SAOUHSC_01493 – Small ribosomal subunit protein bS1 in Staphylococcus aureus

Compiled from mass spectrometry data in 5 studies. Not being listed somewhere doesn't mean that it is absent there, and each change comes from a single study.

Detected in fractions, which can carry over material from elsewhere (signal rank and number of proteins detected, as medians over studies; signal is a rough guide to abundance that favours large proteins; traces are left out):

- cultured cells, cell surface [rank 130 of 750 (1 study)]

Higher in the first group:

- A549 cell infection environment vs TSB medium [ciprofloxacin-resistant Staphylococcus aureus (strain NCTC 8325 background)]: 2.3× (n=3)
- A549 cell infection environment vs TSB medium [ciprofloxacin-sensitive Staphylococcus aureus (strain NCTC 8325 background)]: 1.8× (n=3)
- 3.13 µM I16 vs DMSO, exponential phase [Staphylococcus aureus NCTC 8325 cultures in exponential growth phase]: 1.5× (n=3)

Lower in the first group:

- monensin-resistant mutant 2 vs susceptible parent strain [Staphylococcus aureus USA300 JE2 strains grown in Mueller-Hinton broth]: 1.3× (n=2)
- monensin-resistant mutant 3 vs susceptible parent strain [Staphylococcus aureus USA300 JE2 strains grown in Mueller-Hinton broth]: 1.5× (n=2)
- monensin-resistant mutant 4 vs susceptible parent strain [Staphylococcus aureus USA300 JE2 strains grown in Mueller-Hinton broth]: 1.3× (n=2)

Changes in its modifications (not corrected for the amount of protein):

- S359 phosphorylation (Q2FYF9): acidic pH 5.5 vs pH 7.4, wild type [Staphylococcus aureus NCTC 8325 cells]: 2.6× lower (n=4)
- S8 phosphorylation (Q2FYF9): stp deletion vs wild type, both at pH 5.5 [Staphylococcus aureus NCTC 8325 cells]: 3.1× higher (n=4)
- T2 phosphorylation (Q2FYF9): acidic pH 5.5 vs pH 7.4, wild type [Staphylococcus aureus NCTC 8325 cells]: 1.9× higher (n=4)
- T364 phosphorylation (Q2FYF9): stp deletion vs wild type [Staphylococcus aureus cultures exposed to acidic DMEM]: 2.6× higher (n=4)
- T364 phosphorylation (Q2FYF9): stp deletion vs wild type, both at pH 5.5 [Staphylococcus aureus NCTC 8325 cells]: 7× higher (n=4)